== Blood serum proteome of patients with liver cirrhosis or hepatocellular carcinoma ==

Serum was collected from patients with liver cirrhosis and no sign of cancer, and from patients with untreated early or advanced hepatocellular carcinoma, the main primary liver cancer. Early disease was defined as a nodule of 3 cm or less. Proteins were measured by data-independent acquisition LC-MS, and all patient groups are combined here to show what serum generally contains in this clinical setting.

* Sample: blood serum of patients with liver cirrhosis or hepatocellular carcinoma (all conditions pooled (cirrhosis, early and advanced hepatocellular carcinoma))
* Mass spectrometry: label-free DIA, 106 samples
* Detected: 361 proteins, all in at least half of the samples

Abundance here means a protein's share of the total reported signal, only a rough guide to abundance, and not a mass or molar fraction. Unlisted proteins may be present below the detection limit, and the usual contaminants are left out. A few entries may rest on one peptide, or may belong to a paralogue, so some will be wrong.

1. Albumin (ALB) | 260000 ppm
2. Immunoglobulin heavy constant gamma 1 (IGHG1/IGHG3) | 130000 ppm
3. Immunoglobulin heavy constant gamma 2 (IGHG2) | 44000 ppm
4. Immunoglobulin lambda constant 3 (IGLC3) | 41000 ppm
5. Immunoglobulin heavy constant alpha 1 (IGHA1/IGHA2) | 30000 ppm
6. Alpha-1-antitrypsin (SERPINA1) | 30000 ppm
7. Immunoglobulin kappa light chain (P0DOX7) | 26000 ppm
8. Serotransferrin (TF) | 26000 ppm
9. Haptoglobin (HP) | 26000 ppm
10. Alpha-2-macroglobulin (A2M) | 24000 ppm
11. Apolipoprotein A-I (APOA1) | 21000 ppm
12. Immunoglobulin lambda-like polypeptide 5 (IGLL5) | 21000 ppm
13. Fibrinogen alpha chain (FGA) | 21000 ppm
14. Immunoglobulin kappa constant (IGKC) | 19000 ppm
15. Fibrinogen beta chain (FGB) | 17000 ppm
16. Immunoglobulin kappa variable 3D-20 (IGKV3D-20/IGKV3-20) | 14000 ppm
17. Fibrinogen gamma chain (FGG) | 13000 ppm
18. Hemopexin (HPX) | 12000 ppm
19. Immunoglobulin kappa variable 3-11 (IGKV3-11) | 10000 ppm
20. Immunoglobulin heavy constant mu (IGHM) | 9600 ppm
21. Immunoglobulin kappa variable 2-28 (IGKV2-28/IGKV2-40/IGKV2D-40/…) | 9100 ppm
22. Immunoglobulin kappa variable 3-20 (IGKV3-20) | 8600 ppm
23. Complement C3 (C3) | 7700 ppm
24. Alpha-1-antichymotrypsin (SERPINA3) | 6800 ppm
25. Immunoglobulin heavy variable 3-74 (IGHV3-74) | 5700 ppm
26. Alpha-1-acid glycoprotein 1 (ORM1) | 5300 ppm
27. Immunoglobulin kappa variable 4-1 (IGKV4-1) | 5000 ppm
28. Alpha-2-HS-glycoprotein (AHSG) | 4700 ppm
29. Hemoglobin subunit beta (HBB) | 4200 ppm
30. Kininogen-1 (KNG1) | 3400 ppm
31. Plasma protease C1 inhibitor (SERPING1) | 3300 ppm
32. Apolipoprotein B-100 (APOB) | 3300 ppm
33. Beta-2-glycoprotein 1 (APOH) | 3200 ppm
34. Ceruloplasmin (CP) | 3100 ppm
35. Immunoglobulin heavy constant gamma 3 (IGHG3) | 3100 ppm
36. Vitronectin (VTN) | 3000 ppm
37. Hemoglobin subunit delta (HBD/HBE1/HBB/…) | 3000 ppm
38. Immunoglobulin heavy variable 4-34 (IGHV4-34) | 2900 ppm
39. Complement factor B (CFB) | 2900 ppm
40. Vitamin D-binding protein (GC) | 2800 ppm
41. Alpha-1B-glycoprotein (A1BG) | 2800 ppm
42. Immunoglobulin heavy constant gamma 4 (IGHG4) | 2700 ppm
43. Complement C4-A (C4A/C4B) | 2600 ppm
44. Immunoglobulin heavy constant alpha 2 (IGHA2) | 2500 ppm
45. Immunoglobulin heavy variable 5-51 (IGHV5-51) | 2400 ppm
46. Inter-alpha-trypsin inhibitor heavy chain H4 (ITIH4) | 2200 ppm
47. Immunoglobulin kappa variable 1-5 (IGKV1-5) | 2200 ppm
48. Immunoglobulin lambda constant 7 (IGLC7) | 2200 ppm
49. Immunoglobulin heavy variable 3-43 (IGHV3-43/IGHV3-20/IGHV3-11/…) | 2200 ppm
50. Immunoglobulin heavy variable 5-10-1 (IGHV5-10-1) | 2200 ppm
51. Hemoglobin subunit alpha (HBA1) | 2200 ppm
52. C4b-binding protein alpha chain (C4BPA) | 2100 ppm
53. Immunoglobulin J chain (JCHAIN) | 2100 ppm
54. Alpha-1-acid glycoprotein 2 (ORM2) | 2100 ppm
55. Transthyretin (TTR) | 2100 ppm
56. Immunoglobulin heavy variable 3-30 (IGHV3-30/IGHV3-30-5) | 2000 ppm, found in 105 of 106
57. Immunoglobulin lambda-like polypeptide 1 (IGLL1) | 1800 ppm, found in 78 of 106
58. Immunoglobulin heavy variable 1-69 (IGHV1-69) | 1800 ppm, found in 105 of 106
59. Immunoglobulin kappa variable 2D-29 (IGKV2D-29/IGKV2-29) | 1800 ppm
60. Complement factor H (CFH) | 1800 ppm
61. Inter-alpha-trypsin inhibitor heavy chain H2 (ITIH2) | 1800 ppm
62. Complement C1q subcomponent subunit C (C1QC) | 1700 ppm
63. Immunoglobulin heavy variable 3-7 (IGHV3-7) | 1700 ppm
64. Antithrombin-III (SERPINC1) | 1600 ppm
65. Immunoglobulin lambda variable 1-47 (IGLV1-47) | 1500 ppm
66. Complement C1q subcomponent subunit B (C1QB) | 1400 ppm
67. Apolipoprotein D (APOD) | 1400 ppm
68. Zinc-alpha-2-glycoprotein (AZGP1) | 1400 ppm
69. Clusterin (CLU) | 1300 ppm
70. Complement C1q subcomponent subunit A (C1QA) | 1300 ppm
71. CD5 antigen-like (CD5L) | 1300 ppm
72. Apolipoprotein E (APOE) | 1200 ppm
73. Immunoglobulin heavy variable 4-28 (IGHV4-28) | 1100 ppm
74. Protein AMBP (AMBP) | 1100 ppm
75. Immunoglobulin alpha-2 heavy chain (P0DOX2) | 1100 ppm
76. Plasminogen (PLG) | 1100 ppm
77. Inter-alpha-trypsin inhibitor heavy chain H1 (ITIH1) | 1100 ppm
78. Immunoglobulin lambda variable 3-16 (IGLV3-16/IGLV3-25/IGLV3-27) | 1000 ppm, found in 105 of 106
79. Immunoglobulin heavy variable 3-64D (IGHV3-64D) | 1000 ppm
80. Apolipoprotein A-IV (APOA4) | 1000 ppm
81. Immunoglobulin heavy variable 3-23 (IGHV3-23/IGHV3-30/IGHV3-30-5) | 980 ppm
82. Kinesin-like protein KIF20B (KIF20B) | 960 ppm
83. Apolipoprotein C-III (APOC3) | 960 ppm
84. Complement C4-B (C4B) | 930 ppm
85. Histidine-rich glycoprotein (HRG) | 900 ppm
86. Immunoglobulin lambda variable 1-51 (IGLV1-51) | 890 ppm
87. Serum amyloid A-4 protein (SAA4) | 890 ppm
88. Angiotensinogen (AGT) | 890 ppm
89. Fibronectin (FN1) | 880 ppm
90. Alpha-2-antiplasmin (SERPINF2) | 870 ppm
91. Immunoglobulin lambda variable 3-9 (IGLV3-9/IGLV3-21) | 870 ppm
92. Apolipoprotein A-II (APOA2) | 870 ppm
93. Immunoglobulin lambda variable 1-40 (IGLV1-40) | 810 ppm
94. Prothrombin (F2) | 810 ppm
95. Immunoglobulin kappa variable 1-6 (IGKV1-6/IGKV1-12/IGKV1-39/…) | 790 ppm
96. Complement component C9 (C9) | 790 ppm
97. Serum amyloid P-component (APCS) | 790 ppm
98. Gelsolin (GSN) | 780 ppm
99. Complement component C7 (C7) | 680 ppm
100. Immunoglobulin heavy variable 6-1 (IGHV6-1) | 670 ppm
101. Immunoglobulin lambda variable 7-46 (IGLV7-46/IGLV7-43) | 660 ppm
102. Afamin (AFM) | 640 ppm
103. Corticosteroid-binding globulin (SERPINA6) | 640 ppm
104. Immunoglobulin lambda variable 3-19 (IGLV3-19) | 620 ppm
105. Immunoglobulin lambda variable 8-61 (IGLV8-61) | 610 ppm
106. Immunoglobulin kappa variable 1-27 (IGKV1-27/IGKV1-8) | 610 ppm
107. Retinol-binding protein 4 (RBP4) | 600 ppm
108. Probable non-functional immunoglobulin kappa variable 2D-24 (IGKV2D-24/IGKV2-24) | 600 ppm
109. Complement C5 (C5) | 580 ppm
110. Immunoglobulin lambda variable 2-14 (IGLV2-14) | 570 ppm, found in 77 of 106
111. Immunoglobulin kappa variable 3D-15 (IGKV3D-15) | 570 ppm
112. Heparin cofactor 2 (SERPIND1) | 560 ppm
113. Immunoglobulin lambda variable 2-8 (IGLV2-8) | 550 ppm
114. Immunoglobulin kappa variable 1D-33 (IGKV1D-33/IGKV1-33) | 510 ppm
115. Immunoglobulin kappa variable 2-30 (IGKV2-30) | 500 ppm, found in 104 of 106
116. Immunoglobulin heavy variable 2-70D (IGHV2-70D) | 490 ppm
117. Coagulation factor XII (F12) | 470 ppm
118. C-reactive protein (CRP) | 460 ppm
119. Immunoglobulin heavy variable 3-15 (IGHV3-15) | 460 ppm
120. Tyrosine-protein phosphatase non-receptor type substrate 1 (SIRPA/SIRPB1) | 460 ppm, found in 101 of 106
121. Galectin-3-binding protein (LGALS3BP) | 440 ppm
122. Probable non-functional immunoglobulin heavy variable 3-35 (IGHV3-35) | 440 ppm
123. Inter-alpha-trypsin inhibitor heavy chain H3 (ITIH3) | 440 ppm
124. Complement C1s subcomponent (C1S) | 440 ppm
125. Serum paraoxonase/arylesterase 1 (PON1) | 430 ppm
126. Leucine-rich alpha-2-glycoprotein (LRG1) | 420 ppm
127. Immunoglobulin lambda variable 3-10 (IGLV3-10/IGLV3-25) | 400 ppm, found in 105 of 106
128. Immunoglobulin delta heavy chain (P0DOX3) | 400 ppm
129. Immunoglobulin heavy variable 4-30-2 (IGHV4-30-2) | 400 ppm
130. Probable non-functional immunoglobulin heavy variable 3-38 (IGHV3-38) | 390 ppm, found in 105 of 106
131. Complement factor I (CFI) | 380 ppm
132. Complement component C8 alpha chain (C8A) | 350 ppm
133. Immunoglobulin heavy variable 3-49 (IGHV3-49) | 340 ppm
134. Immunoglobulin lambda variable 3-21 (IGLV3-21) | 340 ppm, found in 105 of 106
135. Complement C2 (C2) | 330 ppm
136. Immunoglobulin gamma-1 heavy chain (P0DOX5) | 330 ppm
137. Immunoglobulin heavy variable 1-2 (IGHV1-2) | 330 ppm
138. Pigment epithelium-derived factor (SERPINF1) | 310 ppm
139. Immunoglobulin lambda variable 3-25 (IGLV3-25/IGLV3-27) | 300 ppm, found in 102 of 106
140. Apolipoprotein M (APOM) | 280 ppm
141. Plasma kallikrein (KLKB1) | 270 ppm
142. von Willebrand factor (VWF) | 270 ppm
143. Immunoglobulin heavy variable 4-4 (IGHV4-4) | 260 ppm
144. Immunoglobulin lambda variable 2-11 (IGLV2-11) | 260 ppm
145. Immunoglobulin kappa variable 1-17 (IGKV1-17) | 240 ppm
146. Immunoglobulin lambda variable 9-49 (IGLV9-49) | 240 ppm, found in 97 of 106
147. Immunoglobulin lambda variable 4-69 (IGLV4-69) | 240 ppm
148. AF4/FMR2 family member 4 (AFF4) | 240 ppm
149. Lumican (LUM) | 230 ppm
150. Apolipoprotein L1 (APOL1) | 230 ppm
151. Complement C1r subcomponent (C1R) | 230 ppm
152. Complement component C8 beta chain (C8B) | 220 ppm
153. Immunoglobulin heavy variable 2-26 (IGHV2-26) | 220 ppm
154. Complement component C6 (C6) | 220 ppm
155. Lipopolysaccharide-binding protein (LBP) | 210 ppm
156. Vitamin K-dependent protein S (PROS1) | 210 ppm
157. Carboxypeptidase N subunit 2 (CPN2) | 200 ppm
158. N-acetylmuramoyl-L-alanine amidase (PGLYRP2) | 190 ppm
159. Complement component C8 gamma chain (C8G) | 190 ppm
160. Adiponectin (ADIPOQ) | 180 ppm
161. Glutathione peroxidase 3 (GPX3) | 180 ppm
162. Serum paraoxonase/lactonase 3 (PON3) | 180 ppm, found in 104 of 106
163. Fibulin-1 (FBLN1) | 180 ppm
164. Immunoglobulin lambda variable 2-18 (IGLV2-18) | 180 ppm
165. Thyroxine-binding globulin (SERPINA7) | 180 ppm
166. Immunoglobulin heavy variable 3-9 (IGHV3-9/IGHV3-43D) | 170 ppm, found in 101 of 106
167. Immunoglobulin lambda variable 2-23 (IGLV2-23) | 160 ppm
168. Actin, alpha skeletal muscle (ACTA1) | 160 ppm
169. Cystatin-C (CST3) | 160 ppm
170. Carboxypeptidase N catalytic chain (CPN1) | 160 ppm
171. Factor VII-activating protease (HABP2) | 160 ppm
172. Mannan-binding lectin serine protease 1 (MASP1) | 160 ppm, found in 105 of 106
173. C4b-binding protein beta chain (C4BPB) | 150 ppm
174. Serum amyloid A-1 protein (SAA1/SAA2) | 150 ppm, found in 104 of 106
175. Ficolin-3 (FCN3) | 150 ppm
176. Kallistatin (SERPINA4) | 150 ppm
177. Attractin (ATRN) | 150 ppm
178. Immunoglobulin kappa variable 1-16 (IGKV1-16) | 140 ppm, found in 105 of 106
179. Immunoglobulin heavy variable 3-13 (IGHV3-13) | 140 ppm, found in 105 of 106
180. Selenoprotein P (SELENOP) | 130 ppm
181. Haptoglobin-related protein (HPR) | 130 ppm, found in 105 of 106
182. Immunoglobulin heavy variable 1-46 (IGHV1-46) | 130 ppm
183. Carboxypeptidase B2 (CPB2) | 130 ppm
184. Tetranectin (CLEC3B) | 130 ppm
185. Immunoglobulin kappa variable 1D-13 (IGKV1D-13/IGKV1-13) | 120 ppm, found in 87 of 106
186. Complement factor H-related protein 2 (CFHR2/CFHR1) | 120 ppm
187. Coagulation factor X (F10) | 120 ppm
188. Immunoglobulin heavy constant delta (IGHD) | 110 ppm, found in 85 of 106
189. Apolipoprotein C-I (APOC1) | 110 ppm, found in 91 of 106
190. Immunoglobulin lambda variable 6-57 (IGLV6-57) | 89 ppm, found in 102 of 106
191. Carbonic anhydrase 1 (CA1) | 87 ppm
192. Extracellular matrix protein 1 (ECM1) | 87 ppm
193. Biotinidase (BTD) | 85 ppm
194. Immunoglobulin heavy variable 2-5 (IGHV2-5) | 85 ppm, found in 91 of 106
195. Apolipoprotein C-II (APOC2) | 84 ppm, found in 99 of 106
196. Phospholipid transfer protein (PLTP) | 83 ppm
197. Lysozyme C (LYZ) | 81 ppm
198. Peroxiredoxin-2 (PRDX2/PRDX1) | 81 ppm
199. Collagen alpha-3(VI) chain (COL6A3) | 81 ppm, found in 103 of 106
200. Fibulin-5 (FBLN5) | 75 ppm, found in 94 of 106
201. EGF-containing fibulin-like extracellular matrix protein 1 (EFEMP1) | 74 ppm
202. Immunoglobulin kappa variable 1-8 (IGKV1-8) | 73 ppm, found in 103 of 106
203. Coagulation factor XIII A chain (F13A1) | 72 ppm
204. Immunoglobulin heavy variable 3-72 (IGHV3-72) | 72 ppm, found in 103 of 106
205. Apolipoprotein(a) (LPA) | 71 ppm, found in 95 of 106
206. Coagulation factor V (F5) | 70 ppm
207. Immunoglobulin kappa variable 6-21 (IGKV6-21) | 70 ppm, found in 102 of 106
208. IgGFc-binding protein (FCGBP) | 69 ppm
209. Complement factor D (CFD) | 69 ppm
210. Immunoglobulin lambda variable 3-12 (IGLV3-12/IGLV3-9/IGLV3-21) | 65 ppm, found in 88 of 106
211. Plasma serine protease inhibitor (SERPINA5) | 65 ppm, found in 105 of 106
212. Actin, cytoplasmic 1 (ACTB/ACTG1) | 65 ppm
213. Coagulation factor IX (F9) | 64 ppm
214. Sulfhydryl oxidase 1 (QSOX1) | 63 ppm
215. Immunoglobulin heavy variable 3-73 (IGHV3-73) | 63 ppm, found in 105 of 106
216. Phosphatidylinositol-glycan-specific phospholipase D (GPLD1) | 62 ppm, found in 104 of 106
217. Complement factor H-related protein 1 (CFHR1) | 61 ppm, found in 103 of 106
218. Immunoglobulin heavy variable 3-64 (IGHV3-64) | 61 ppm, found in 82 of 106
219. Immunoglobulin lambda variable 7-43 (IGLV7-43) | 60 ppm, found in 103 of 106
220. Platelet basic protein (PPBP) | 60 ppm, found in 95 of 106
221. Probable non-functional immunoglobulin heavy variable 3-38-3 (IGHV3-38-3) | 59 ppm
222. Polymeric immunoglobulin receptor (PIGR) | 58 ppm, found in 100 of 106
223. Immunoglobulin lambda variable 4-60 (IGLV4-60) | 57 ppm, found in 103 of 106
224. Immunoglobulin heavy variable 1-18 (IGHV1-18) | 57 ppm, found in 100 of 106
225. Complement factor H-related protein 3 (CFHR3/CFHR4) | 57 ppm, found in 103 of 106
226. Immunoglobulin kappa variable 6D-21 (IGKV6D-21) | 56 ppm, found in 104 of 106
227. Beta-2-microglobulin (B2M) | 54 ppm
228. Coagulation factor XIII B chain (F13B) | 52 ppm
229. Complement C1r subcomponent-like protein (C1RL) | 52 ppm
230. Immunoglobulin lambda variable 5-45 (IGLV5-45/IGLV5-39) | 51 ppm, found in 98 of 106
231. Transferrin receptor protein 1 (TFRC) | 50 ppm
232. Low affinity immunoglobulin gamma Fc region receptor III-A (FCGR3A) | 50 ppm, found in 102 of 106
233. Prostaglandin-H2 D-isomerase (PTGDS) | 48 ppm
234. Properdin (CFP) | 48 ppm, found in 98 of 106
235. Immunoglobulin heavy variable 1-3 (IGHV1-3) | 48 ppm, found in 84 of 106
236. Sex hormone-binding globulin (SHBG) | 47 ppm, found in 105 of 106
237. Immunoglobulin kappa variable 1D-8 (IGKV1D-8) | 46 ppm, found in 87 of 106
238. Cadherin-5 (CDH5) | 44 ppm, found in 103 of 106
239. Fructose-bisphosphate aldolase A (ALDOA) | 44 ppm, found in 80 of 106
240. Glyceraldehyde-3-phosphate dehydrogenase (GAPDH) | 43 ppm, found in 92 of 106
241. Insulin-like growth factor-binding protein complex acid labile subunit (IGFALS) | 42 ppm, found in 95 of 106
242. Desmoplakin (DSP) | 42 ppm, found in 97 of 106
243. L-selectin (SELL) | 41 ppm, found in 105 of 106
244. Protein Z-dependent protease inhibitor (SERPINA10) | 41 ppm
245. Transforming growth factor-beta-induced protein ig-h3 (TGFBI) | 41 ppm
246. Immunoglobulin kappa variable 1-39 (IGKV1-39/IGKV1D-39) | 41 ppm, found in 93 of 106
247. Immunoglobulin lambda variable 5-39 (IGLV5-39) | 39 ppm, found in 101 of 106
248. Monocyte differentiation antigen CD14 (CD14) | 38 ppm
249. Protein S100-A8 (S100A8) | 37 ppm, found in 105 of 106
250. Hepatocyte growth factor-like protein (MST1) | 35 ppm, found in 105 of 106
251. Cholinesterase (BCHE) | 35 ppm, found in 102 of 106
252. Mannan-binding lectin serine protease 2 (MASP2) | 34 ppm, found in 100 of 106
253. Lymphatic vessel endothelial hyaluronic acid receptor 1 (LYVE1) | 34 ppm, found in 105 of 106
254. Cholesteryl ester transfer protein (CETP) | 34 ppm
255. Fatty acid-binding protein 5 (FABP5) | 33 ppm, found in 91 of 106
256. Neutrophil defensin 1 (DEFA1/DEFA3) | 32 ppm, found in 98 of 106
257. Glucose-6-phosphate isomerase (GPI) | 32 ppm, found in 69 of 106
258. Vitamin K-dependent protein C (PROC) | 32 ppm
259. Immunoglobulin heavy variable 1-45 (IGHV1-45) | 31 ppm, found in 72 of 106
260. Vascular cell adhesion protein 1 (VCAM1) | 31 ppm, found in 104 of 106
261. Coagulation factor XI (F11) | 29 ppm, found in 105 of 106
262. Fetuin-B (FETUB) | 29 ppm, found in 103 of 106
263. Cathepsin D (CTSD) | 29 ppm, found in 104 of 106
264. Immunoglobulin lambda variable 3-27 (IGLV3-27) | 29 ppm, found in 93 of 106
265. Histone H4 (H4C1) | 29 ppm, found in 100 of 106
266. Polyubiquitin-B (UBB/UBC/RPS27A/…) | 27 ppm, found in 105 of 106
267. Peptidase inhibitor 16 (PI16) | 27 ppm, found in 99 of 106
268. Protein S100-A9 (S100A9) | 27 ppm, found in 101 of 106
269. Platelet factor 4 (PF4) | 27 ppm, found in 59 of 106
270. Immunoglobulin kappa variable 2-40 (IGKV2-40/IGKV2D-40) | 27 ppm, found in 76 of 106
271. Mannose-binding protein C (MBL2) | 27 ppm, found in 95 of 106
272. Galectin-7 (LGALS7) | 26 ppm, found in 71 of 106
273. Phosphatidylcholine-sterol acyltransferase (LCAT) | 26 ppm, found in 93 of 106
274. Catalase (CAT) | 25 ppm, found in 100 of 106
275. Apolipoprotein F (APOF) | 24 ppm, found in 92 of 106
276. Thioredoxin (TXN) | 24 ppm, found in 82 of 106
277. Lysosome-associated membrane glycoprotein 2 (LAMP2) | 24 ppm
278. Thrombospondin-1 (THBS1) | 24 ppm, found in 82 of 106
279. Histone H3.1 (H3C1/H3-3A/H3-4/…) | 23 ppm, found in 92 of 106
280. Complement factor H-related protein 4 (CFHR4) | 23 ppm, found in 86 of 106
281. Transaldolase (TALDO1) | 23 ppm, found in 92 of 106
282. ABC-type oligopeptide transporter ABCB9 (ABCB9) | 23 ppm, found in 78 of 106
283. Carbonic anhydrase 2 (CA2) | 22 ppm, found in 99 of 106
284. Prenylcysteine oxidase 1 (PCYOX1) | 21 ppm, found in 87 of 106
285. Immunoglobulin heavy variable 1-24 (IGHV1-24) | 21 ppm, found in 93 of 106
286. Junction plakoglobin (JUP) | 21 ppm, found in 98 of 106
287. Proteoglycan 4 (PRG4) | 20 ppm, found in 93 of 106
288. Hepatocyte growth factor activator serine protease (HGFAC) | 20 ppm, found in 93 of 106
289. Hemoglobin subunit gamma-1 (HBG1/HBG2) | 19 ppm, found in 63 of 106
290. Plastin-2 (LCP1) | 18 ppm, found in 90 of 106
291. Histone H2B type 3-B (H2BC26/H2BC13) | 17 ppm, found in 103 of 106
292. Vasorin (VASN) | 16 ppm, found in 91 of 106
293. Ficolin-2 (FCN2) | 16 ppm, found in 74 of 106
294. Histone H2A type 1 (H2AC11/H2AC7/H2AC20/…) | 16 ppm, found in 92 of 106
295. CD44 antigen (CD44) | 16 ppm, found in 102 of 106
296. Mannosyl-oligosaccharide 1,2-alpha-mannosidase IA (MAN1A1) | 16 ppm, found in 94 of 106
297. Platelet glycoprotein Ib alpha chain (GP1BA) | 15 ppm, found in 84 of 106
298. Histone H1.4 (H1-4/H1-2) | 14 ppm, found in 79 of 106
299. Endoplasmic reticulum chaperone BiP (HSPA5) | 14 ppm, found in 94 of 106
300. Annexin A2 (ANXA2) | 14 ppm, found in 70 of 106
301. Arginase-1 (ARG1) | 14 ppm, found in 75 of 106
302. Plexin domain-containing protein 2 (PLXDC2) | 14 ppm, found in 99 of 106
303. Collectin-10 (COLEC10) | 14 ppm, found in 87 of 106
304. Serum amyloid A-2 protein (SAA2) | 13 ppm, found in 67 of 106
305. Gamma-glutamyl hydrolase (GGH) | 13 ppm, found in 88 of 106
306. Lactotransferrin (LTF) | 12 ppm, found in 86 of 106
307. Serine/threonine-protein kinase PRP4 homolog (PRP4K) | 12 ppm, found in 60 of 106
308. Aminopeptidase N (ANPEP) | 12 ppm, found in 93 of 106
309. Neural cell adhesion molecule L1-like protein (CHL1) | 12 ppm, found in 91 of 106
310. Xaa-Pro dipeptidase (PEPD) | 12 ppm, found in 103 of 106
311. Cartilage oligomeric matrix protein (COMP) | 11 ppm, found in 98 of 106
312. Spindle and kinetochore-associated protein 2 (SKA2) | 11 ppm, found in 66 of 106
313. Scavenger receptor cysteine-rich type 1 protein M130 (CD163) | 11 ppm, found in 79 of 106
314. Metalloproteinase inhibitor 1 (TIMP1) | 11 ppm, found in 64 of 106
315. Flavin reductase (NADPH) (BLVRB) | 11 ppm, found in 79 of 106
316. Immunoglobulin lambda variable 10-54 (IGLV10-54) | 10 ppm, found in 62 of 106
317. 14-3-3 protein theta (YWHAQ/YWHAB/SFN/…) | 10 ppm, found in 81 of 106
318. Pregnancy zone protein (PZP) | 9.8 ppm, found in 63 of 106
319. Adipocyte plasma membrane-associated protein (APMAP) | 9.6 ppm, found in 90 of 106
320. Fibrinogen-like protein 1 (FGL1) | 9.3 ppm, found in 83 of 106
321. Pantetheinase (VNN1) | 9.2 ppm, found in 75 of 106
322. Vitamin K-dependent protein Z (PROZ) | 9.1 ppm, found in 99 of 106
323. Cartilage acidic protein 1 (CRTAC1) | 8.9 ppm, found in 89 of 106
324. Endoplasmin (HSP90B1) | 8.8 ppm, found in 81 of 106
325. Cathelicidin antimicrobial peptide (CAMP) | 8.5 ppm, found in 98 of 106
326. Peroxiredoxin-1 (PRDX1) | 8.3 ppm, found in 80 of 106
327. Amine oxidase [copper-containing] 3 (AOC3) | 7.9 ppm, found in 70 of 106
328. Macrophage colony-stimulating factor 1 receptor (CSF1R) | 7.7 ppm, found in 78 of 106
329. L-lactate dehydrogenase B chain (LDHB) | 7.4 ppm, found in 95 of 106
330. Heat shock protein beta-1 (HSPB1) | 7.4 ppm, found in 58 of 106
331. Insulin-like growth factor-binding protein 3 (IGFBP3) | 7.2 ppm, found in 60 of 106
332. Alpha-enolase (ENO1) | 7.2 ppm, found in 55 of 106
333. Basement membrane-specific heparan sulfate proteoglycan core protein (HSPG2) | 6.8 ppm, found in 73 of 106
334. Intercellular adhesion molecule 1 (ICAM1) | 6.1 ppm, found in 61 of 106
335. Beta-Ala-His dipeptidase (CNDP1) | 6 ppm, found in 54 of 106
336. Large ribosomal subunit protein uL5 (RPL11) | 6 ppm, found in 85 of 106
337. T-complex protein 1 subunit zeta (CCT6A) | 6 ppm, found in 58 of 106
338. Immunoglobulin heavy variable 3-20 (IGHV3-20) | 5.9 ppm, found in 62 of 106
339. L-lactate dehydrogenase A chain (LDHA) | 5.9 ppm, found in 82 of 106
340. Gasdermin-A (GSDMA) | 5.9 ppm, found in 57 of 106
341. Collectin-11 (COLEC11) | 5.8 ppm, found in 86 of 106
342. Tenascin-X (TNXB) | 5.7 ppm, found in 59 of 106
343. Poliovirus receptor (PVR) | 5.7 ppm, found in 88 of 106
344. Extracellular superoxide dismutase [Cu-Zn] (SOD3) | 5.6 ppm, found in 72 of 106
345. Fructose-bisphosphate aldolase B (ALDOB) | 5.5 ppm, found in 59 of 106
346. Autotaxin (ENPP2) | 5.4 ppm, found in 73 of 106
347. Dopamine beta-hydroxylase (DBH) | 4.4 ppm, found in 64 of 106
348. Interleukin-1 receptor accessory protein (IL1RAP) | 4.3 ppm, found in 62 of 106
349. Complement factor H-related protein 5 (CFHR5) | 4.3 ppm, found in 58 of 106
350. Glutathione reductase, mitochondrial (GSR) | 4.3 ppm, found in 78 of 106
351. Apolipoprotein C-IV (APOC4) | 4.2 ppm, found in 58 of 106
352. Platelet-activating factor acetylhydrolase (PLA2G7) | 4.1 ppm, found in 80 of 106
353. Secreted phosphoprotein 24 (SPP2) | 3.9 ppm, found in 68 of 106
354. Peptidyl-prolyl cis-trans isomerase A (PPIA) | 3.3 ppm, found in 53 of 106
355. Inhibin beta C chain (INHBC) | 3.1 ppm, found in 97 of 106
356. Noelin (OLFM1) | 2.9 ppm, found in 58 of 106
357. Collagen alpha-1(VI) chain (COL6A1) | 2.7 ppm, found in 63 of 106
358. Band 3 anion transport protein (SLC4A1) | 2.4 ppm, found in 58 of 106
359. Heat shock protein HSP 90-beta (HSP90AB1) | 2.3 ppm, found in 57 of 106
360. ICOS ligand (ICOSLG) | 2.2 ppm, found in 65 of 106
361. Dipeptidyl peptidase 4 (DPP4) | 1.3 ppm, found in 55 of 106

The list is led by albumin, immunoglobulins and liver-made carrier and acute-phase proteins such as transferrin, haptoglobin, alpha-1-antitrypsin and apolipoprotein A-I, as expected for serum. Fibrinogen chains rank fairly high, which suggests incomplete clotting or some plasma-like handling. Hemoglobin subunits point to mild hemolysis in at least some samples.